## SM 35:2;O3

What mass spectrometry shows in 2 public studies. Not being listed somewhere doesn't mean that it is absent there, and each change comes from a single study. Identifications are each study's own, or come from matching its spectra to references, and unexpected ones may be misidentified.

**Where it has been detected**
* lung (Mus musculus) [1 study]
* bone marrow-derived macrophages (Mus musculus) [1 study]

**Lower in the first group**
* LPS plus IFNγ vs untreated, in bone marrow-derived macrophages from mice: 1.7x (n=4)